## Saccharomyces cerevisiae VOA1 (V0 assembly protein 1) [P53262]

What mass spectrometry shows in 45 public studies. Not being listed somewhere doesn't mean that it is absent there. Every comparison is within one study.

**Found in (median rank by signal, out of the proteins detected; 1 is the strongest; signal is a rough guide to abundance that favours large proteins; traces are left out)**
* cultured cells [rank 1800 of 3700 (39 studies, middle half 1400 to 2000)]

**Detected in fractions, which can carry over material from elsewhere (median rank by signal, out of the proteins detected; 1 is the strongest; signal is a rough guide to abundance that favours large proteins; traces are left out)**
* cultured cells, carbonate-washed membranes [rank 190 of 2900 (1 study)]
* cultured cells, ER membranes, Rtn1 immunoisolation [rank 190 of 1600 (1 study)]
* cultured cells, vacuoles [rank 270 of 2000 (2 studies, 140 to 390)]
* cultured cells, 12,000 g pellet [rank 430 of 3600 (1 study)]
* cultured cells, 24,000 g pellet [rank 500 of 3400 (1 study)]
* cultured cells, 6,000 g pellet [rank 590 of 4000 (1 study)]
* cultured cells, ER membranes, Elo3 immunoisolation [rank 450 of 2100 (1 study)]
* cultured cells, crude membranes [rank 600 of 3500 (1 study)]
* cultured cells, vacuolar membrane [rank 610 of 2600 (1 study)]
* cultured cells, 3,000 g pellet [rank 790 of 3900 (1 study)]
* cultured cells, 1,000 g pellet [rank 880 of 3900 (1 study)]
* cultured cells, insoluble fraction [rank 910 of 3300 (1 study)]

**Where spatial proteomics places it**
* endoplasmic reticulum [yeast cells]

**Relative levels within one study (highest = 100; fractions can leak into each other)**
* fractions of cultured cells: ER membranes, Rtn1 immunoisolation 100, carbonate-washed membranes 52, crude membranes 20, whole 8
* fractions of cultured cells: 12,000 g pellet 100, 6,000 g pellet 98, 24,000 g pellet 77, 3,000 g pellet 76, down to 78,000 g pellet 21

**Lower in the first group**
* Saccharomyces cerevisiae cells; 42 °C for 60 min vs 25 °C, Hsf1-depleted Msn2/4-deleted cells: 2.7x (n=3)
* Saccharomyces cerevisiae cells; 37 °C for 60 min vs 25 °C, Hsf1-depleted Msn2/4-deleted cells: 3x (n=3)
* Saccharomyces cerevisiae cells; Hsf1 depletion with Msn2/Msn4 deletion vs wild type, at 37 °C for 60 min: 2.3x (n=3)
* clarified lysate of Saccharomyces cerevisiae BY4742 cells from log-phase culture; desiccated and rehydrated soluble fraction vs total lysate: 2.1x (n=3)

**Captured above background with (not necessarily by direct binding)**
* FTP affinity purifications from Saccharomyces cerevisiae cells; wild-type uS5-FTP pull-down vs FTP alone: quantified only in uS5 wild type (n=4)
* anti-ALFA pull-downs from Saccharomyces cerevisiae cells; ALFA-tagged Lcb1 pull-down vs untagged control pull-down: 2.1x (n=3)
* anti-ALFA pull-downs from Saccharomyces cerevisiae cells; ALFA-tagged Lcb1 lacking transmembrane helix 1 pull-down vs untagged control pull-down: 2.9x (n=3)

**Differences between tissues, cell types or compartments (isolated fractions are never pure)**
* Saccharomyces cerevisiae cells expressing Elo3 bait grown in SCD complete medium; Elo3-isolated ER membranes vs whole cell lysate: 20x higher (n=3)
* Saccharomyces cerevisiae cells expressing Rtn1 bait grown in SCD complete medium; Rtn1-isolated ER membranes vs whole cell lysate: 15x higher (n=3)